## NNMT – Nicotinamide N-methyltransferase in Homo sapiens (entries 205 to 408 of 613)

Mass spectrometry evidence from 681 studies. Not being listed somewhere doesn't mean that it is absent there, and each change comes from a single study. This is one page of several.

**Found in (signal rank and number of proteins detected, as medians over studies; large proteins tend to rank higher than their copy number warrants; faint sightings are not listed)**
- SNU-475 cells [rank 450 of 1000 (1 study)]
- blood [rank 380 of 710 (1 study)]
- A375R cells [rank 1100 of 5600 (1 study)]
- A549 cells (Homo sapiens with Severe acute respiratory syndrome coronavirus 2) [rank 910 of 4100 (4 studies, 670 to 1200)]
- HFF-1 cells (Homo sapiens with Human betaherpesvirus 5) [rank 1000 of 5100 (1 study)]
- SNU-387 cells [rank 1200 of 6300 (2 studies, 690 to 1600)]
- outer annulus fibrosus [rank 570 of 1500 (1 study)]
- decidua [rank 640 of 1900 (1 study)]
- BEAS-2B cells [rank 1100 of 5100 (2 studies, 840 to 1300)]
- HT-29 cells [rank 1400 of 9100 (3 studies, 1200 to 1700)]
- U251 cells [rank 1100 of 5400 (3 studies, 1100 to 2000)]
- dermal microvascular endothelial cells [rank 1200 of 6700 (2 studies, 330 to 2100)]
- Capan-2 cells [rank 740 of 2400 (3 studies, 710 to 1600)]
- cervical squamous cell carcinoma cells [rank 1200 of 6300 (1 study)]
- umbilical artery [rank 340 of 500 (1 study)]
- dermal interstitial fluid [rank 560 of 1300 (1 study)]
- astrocytes (Homo sapiens with Human immunodeficiency virus 1 with Severe acute respiratory syndrome coronavirus 2) [rank 1200 of 5600 (1 study)]
- pancreatic duct-like organoids [rank 1100 of 5000 (2 studies, 990 to 1300)]
- trigeminal ganglion [rank 760 of 2300 (1 study)]
- T24 cells [rank 1200 of 5700 (3 studies, 1200 to 1600)]
- PC-3 cells [rank 1300 of 6400 (4 studies, 1000 to 1800)]
- ovarian carcinoma [rank 1100 of 4400 (1 study)]
- myospheres [rank 800 of 2500 (1 study)]
- N/TERT keratinocytes [rank 1100 of 4700 (1 study)]
- myocardium [rank 1300 of 6000 (1 study)]
- HT-1080 cells [rank 1200 of 5000 (5 studies, 670 to 1500)]
- breast tumor [rank 910 of 3100 (6 studies, 150 to 1400)]
- lung alveoli [rank 670 of 1700 (1 study)]
- gastric tumor tissue immune cells [rank 660 of 1600 (1 study)]
- pancreatic neuroendocrine neoplasm [rank 1400 of 7000 (1 study)]
- exocrine pancreas parenchyma [rank 840 of 2500 (1 study)]
- Hs 766T cells [rank 830 of 2400 (2 studies, 530 to 1100)]
- embryo [rank 590 of 1200 (1 study)]
- aortic smooth muscle cells [rank 1200 of 5300 (1 study)]
- low-grade serous ovarian carcinoma cell lines [rank 1300 of 5500 (1 study)]
- 3D bone model [rank 1000 of 3300 (1 study)]
- skeletal muscle [rank 860 of 2400 (7 studies, 650 to 2200)]
- internal thoracic artery endothelial cells [rank 970 of 3000 (1 study)]
- metastatic tumor [rank 820 of 2100 (1 study)]
- endothelial cells [rank 1200 of 4300 (1 study)]
- adipocytes [rank 1100 of 3700 (2 studies, 640 to 1600)]
- patient-derived glioblastoma cells [rank 1200 of 4100 (1 study)]
- cardiac microtissue [rank 1100 of 3300 (1 study)]
- WPMY-1 cells [rank 1000 of 3100 (1 study)]
- HUVEC-CS cells [rank 1400 of 5900 (1 study)]
- pancreas [rank 1500 of 6200 (3 studies, 1300 to 3000)]
- hepatocyte-like cells [rank 1100 of 3300 (1 study)]
- H1792 cells [rank 1000 of 2900 (1 study)]
- C-28/I2 cells [rank 1200 of 3800 (1 study)]
- exocrine pancreas [rank 1600 of 6700 (1 study)]
- A375 cells [rank 1500 of 6000 (13 studies, middle half 1200 to 2200)]
- subcutaneous adipose tissue [rank 1300 of 4800 (2 studies, 1000 to 1600)]
- breast [rank 1500 of 5900 (3 studies, 1200 to 1900)]
- anus [rank 1000 of 2600 (1 study)]
- SUIT-2 cells [rank 950 of 2300 (2 studies, 520 to 1400)]
- pancreatic cancer cells [rank 1600 of 6300 (1 study)]
- NCI-H1650 cells [rank 1200 of 3300 (1 study)]
- UM-UC-3 cells [rank 1300 of 4100 (2 studies, 1000 to 1600)]
- urinary bladder [rank 1400 of 4600 (1 study)]
- HSMM-C3 cells [rank 1300 of 4100 (1 study)]
- oral squamous cell carcinoma [rank 1400 of 4600 (1 study)]
- meninges [rank 1200 of 3100 (1 study)]
- NCI-H1568 cells [rank 1800 of 7200 (1 study)]
- HLE-B3 cells [rank 1500 of 4600 (1 study)]
- inner annulus fibrosus [rank 670 of 970 (1 study)]
- pelvis bone marrow [rank 1600 of 5500 (1 study)]
- MDA-MB-231 cells [rank 1500 of 4900 (25 studies, middle half 1100 to 2100)]
- mitral valve [rank 1200 of 3000 (1 study)]
- hTERT-BJ-5ta fibroblasts [rank 1100 of 2300 (1 study)]
- Huh7 cells [rank 1800 of 6500 (6 studies, 560 to 6500)]
- Hs 578T cells [rank 1700 of 5800 (1 study)]
- MFM223 and MDA-MB-231 cells [rank 1900 of 6900 (1 study)]
- rectal cancer [rank 1400 of 4000 (1 study)]
- Calu-3 cells [rank 2000 of 7400 (2 studies, 970 to 3000)]
- epiretinal membrane [rank 800 of 1200 (1 study)]
- bone marrow stromal stem cells [rank 1500 of 3700 (1 study)]
- fibroblasts (Homo sapiens with Human betaherpesvirus 5) [rank 2000 of 6900 (1 study)]
- MelJuso cells [rank 1400 of 3400 (1 study)]
- kidney [rank 1400 of 3200 (5 studies, 440 to 2000)]
- gastric tumor tissue [rank 950 of 1500 (1 study)]
- MDA-MB-436 cells [rank 1000 of 1600 (1 study)]
- MRC-5 cells (Homo sapiens with Simian adenovirus Y25 with Severe acute respiratory syndrome coronavirus 2) [rank 1900 of 5900 (1 study)]
- thyroid gland [rank 1600 of 4100 (2 studies, 1400 to 1900)]
- BJ-5ta cells [rank 2000 of 6400 (1 study)]
- midbrain organoids [rank 2000 of 6300 (1 study)]
- A549 cells (Homo sapiens with Human adenovirus C serotype 5) [rank 1900 of 5600 (1 study)]
- stem cell-derived cardiomyocyte aggregates [rank 1600 of 4000 (1 study)]
- placenta [rank 1300 of 2500 (1 study)]
- glioma stem cells [rank 2200 of 7000 (3 studies, 1200 to 3700)]
- pancreatic islets [rank 1900 of 5200 (2 studies, 1300 to 2500)]
- SNU-423 cells [rank 2100 of 6600 (1 study)]
- NCI-H23 cells [rank 1900 of 5400 (2 studies, 850 to 3000)]
- NCH82 cells [rank 1400 of 2600 (1 study)]
- TIG-3 cells [rank 2200 of 6700 (1 study)]
- BT-20 cells [rank 1700 of 4000 (1 study)]
- osteosarcoma cells [rank 2300 of 7100 (1 study)]
- pancreatic cancer cell lines [rank 1600 of 3500 (1 study)]
- WI-38 cells [rank 1400 of 2500 (1 study)]
- glioblastoma tumor [rank 1500 of 3100 (1 study)]
- metastatic pancreatic ductal adenocarcinoma tumor [rank 2300 of 7000 (1 study)]
- mammary epithelial and breast cancer cell lines [rank 1800 of 4300 (1 study)]
- PANC-1 and stellate cell co-culture [rank 1300 of 2000 (1 study)]
- HBEC3-KT cells [rank 1900 of 4600 (1 study)]
- Burkitt lymphoma tumor [rank 2000 of 4900 (1 study)]
- type 2 skeletal muscle fibers [rank 1200 of 1900 (1 study)]
- vertebra bone marrow [rank 2100 of 5400 (1 study)]
- pancreatic β-like cell spheroids [rank 1400 of 2400 (1 study)]
- skull [rank 1900 of 4200 (2 studies, 1400 to 2300)]
- colon [rank 2000 of 4600 (4 studies, 1600 to 2800)]
- intrahepatic cholangiocarcinoma cell lines [rank 1500 of 2700 (1 study)]
- SK-MEL-2 cells [rank 2400 of 6600 (1 study)]
- granulosa cells [rank 2000 of 4600 (3 studies, 1800 to 2400)]
- muscle-tendon tissue [rank 1600 of 3000 (1 study)]
- 143B cells [rank 2000 of 4500 (1 study)]
- WM239A cells [rank 2600 of 7200 (1 study)]
- hTERT RPE-1 cells [rank 2600 of 7100 (3 studies, 2300 to 2600)]
- MO3.13 cells [rank 1700 of 3200 (1 study)]
- bladder cancer cell lines [rank 2100 of 4900 (1 study)]
- vertebra [rank 2400 of 5700 (1 study)]
- colon mucosa [rank 2200 of 4900 (1 study)]
- skull bone marrow [rank 2100 of 4300 (1 study)]
- A549-ACE2 cells [rank 2400 of 6000 (2 studies, 1600 to 3200)]
- AC16 cells (Homo sapiens with Severe acute respiratory syndrome coronavirus 2) [rank 2100 of 4400 (1 study)]
- honeycomb cyst airway [rank 1900 of 3500 (1 study)]
- tonsil [rank 2300 of 5000 (1 study)]
- RH36 cells [rank 2100 of 4300 (1 study)]
- colon submucosa/wall [rank 1800 of 3000 (1 study)]
- U-87 MG cells [rank 2300 of 4900 (2 studies, 1300 to 3200)]
- RD cells (Homo sapiens with Enterovirus A71) [rank 1700 of 2600 (1 study)]
- epithelium overlying fibroblastic foci [rank 1600 of 2500 (1 study)]
- CuFi-5 cells [rank 2000 of 3700 (1 study)]
- KYSE-270 cells [rank 3000 of 8300 (1 study)]
- A549 cells (Homo sapiens with Simian adenovirus Y25 with Severe acute respiratory syndrome coronavirus 2) [rank 2700 of 6400 (1 study)]
- colon organoids [rank 2900 of 7500 (1 study)]
- glioblastoma stem cells [rank 2000 of 3400 (1 study)]
- PSN1 cells [rank 3200 of 8900 (1 study)]
- SW1990 cells [rank 2900 of 7000 (1 study)]
- alveolar type 2 epithelial cells [rank 1800 of 2600 (1 study)]
- IMR-90 cells [rank 3000 of 7500 (1 study)]
- left atrium [rank 2500 of 5300 (1 study)]
- pelvis [rank 2600 of 5400 (1 study)]
- melanoma tumor [rank 1900 of 2700 (1 study)]
- A549-ACE2 cells (Homo sapiens with Severe acute respiratory syndrome coronavirus 2) [rank 2700 of 5700 (3 studies, 980 to 3500)]
- placental villi [rank 2000 of 3200 (1 study)]
- placental villi (Homo sapiens with Zika virus) [rank 2100 of 3200 (1 study)]
- LN-229 cells [rank 2000 of 2900 (1 study)]
- bile duct [rank 2500 of 4600 (1 study)]
- luminal progenitor cells [rank 2800 of 5800 (1 study)]
- 2102Ep cells [rank 2100 of 3200 (1 study)]
- colorectal adenoma [rank 3000 of 6300 (2 studies, 2700 to 3200)]
- iPSC-derived astrocytes (Homo sapiens with JC polyomavirus) [rank 3300 of 7600 (1 study)]
- giant cell tumor of bone cells [rank 3200 of 7000 (1 study)]
- temporal artery [rank 2500 of 4200 (1 study)]
- iPSC-derived macrophages [rank 3000 of 6100 (2 studies, 1900 to 4100)]
- 1BR3-hTERT cells [rank 3300 of 7400 (1 study)]
- iPSC-derived dopaminergic neurons [rank 3700 of 8800 (1 study)]
- SQ20B cells [rank 2200 of 3200 (1 study)]
- kidney cortex [rank 2700 of 4600 (2 studies, 1900 to 3500)]
- SK-N-SH cells (Homo sapiens with Severe acute respiratory syndrome coronavirus 2) [rank 2700 of 4600 (1 study)]
- left ventricle [rank 3300 of 6700 (2 studies, 2300 to 4300)]
- soleus muscle [rank 2400 of 3600 (1 study)]
- Jurkat cells [rank 3600 of 7400 (2 studies, 3200 to 4000)]
- blood neutrophils [rank 2900 of 4500 (3 studies, 1600 to 3000)]
- SCC13 cells [rank 2800 of 4400 (1 study)]
- gastric cancer cell lines [rank 3800 of 7500 (1 study)]
- interventricular septum [rank 3300 of 5400 (1 study)]
- embryoid bodies [rank 4200 of 9000 (1 study)]
- Hep3B2.1-7 cells [rank 3600 of 6600 (1 study)]
- K562 cells [rank 3900 of 7300 (7 studies, 2600 to 5500)]
- ARPE-19 cells [rank 3700 of 6600 (2 studies, 2700 to 4800)]
- KURAMOCHI cells [rank 3400 of 5100 (1 study)]
- medulloblastoma [rank 4300 of 8200 (1 study)]
- Caco-2 cells (Homo sapiens with Severe acute respiratory syndrome coronavirus 2) [rank 3800 of 6300 (2 studies, 3100 to 4600)]
- medulloblastoma tumor [rank 4400 of 8300 (1 study)]
- GSC456 glioblastoma stem cells [rank 4100 of 7000 (1 study)]
- embryonic stem cells [rank 4700 of 9000 (1 study)]
- H441 cells [rank 4300 of 7600 (1 study)]
- SCaBER cells [rank 3600 of 5400 (1 study)]
- tumor [rank 3900 of 6200 (1 study)]
- Huh7 cells (Homo sapiens with MERS coronavirus) [rank 4100 of 6900 (1 study)]
- OECM-1 cells [rank 4100 of 6700 (1 study)]
- Ewing sarcoma xenograft tumors (Homo sapiens with Mus musculus) [rank 3800 of 5600 (1 study)]
- Caco-2 cells [rank 4500 of 7400 (1 study)]
- 1321N1 cells [rank 5500 of 11000 (1 study)]
- adrenal gland [rank 4400 of 6900 (2 studies, 3800 to 5100)]
- cancer cell lines [rank 4400 of 6600 (1 study)]
- cardiac organoids [rank 4400 of 6600 (1 study)]
- jejunal mucosa [rank 4400 of 6400 (1 study)]
- kidney tubulointerstitium [rank 4500 of 6800 (1 study)]
- LM2 cells [rank 4900 of 7400 (1 study)]
- retinal pigment epithelium [rank 4800 of 7100 (1 study)]
- HCT116 cells [rank 5800 of 9900 (2 studies, 4200 to 7400)]
- MDA-MB-468 cells [rank 6700 of 11000 (1 study)]

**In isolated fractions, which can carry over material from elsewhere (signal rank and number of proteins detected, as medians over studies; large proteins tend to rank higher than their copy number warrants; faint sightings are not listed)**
- HepaRG cells, culture medium [rank 49 of 640 (1 study)]
- engineered vascular tissue, soluble extract [rank 260 of 8100 (1 study)]
- liver, S9 fraction [rank 90 of 850 (1 study)]
- foreskin fibroblasts, cytoplasm [rank 240 of 5900 (1 study)]
- vascular smooth muscle cells, extracellular vesicles [rank 220 of 3900 (1 study)]
- fibroblasts, virions (human cytomegalovirus with Homo sapiens) [rank 71 of 400 (1 study)]
- iPSC-derived cardiac fibroblast matrix, decellularized extracellular matrix [rank 290 of 5700 (1 study)]
- cardiac progenitor cells, extracellular vesicles [rank 140 of 1100 (1 study)]
- HUVEC, extracellular vesicles (Homo sapiens with Zika virus) [rank 110 of 660 (1 study)]
- HUVEC, culture medium [rank 260 of 3100 (1 study)]
- BEAS-2B cells, cytoplasm [rank 350 of 3800 (1 study)]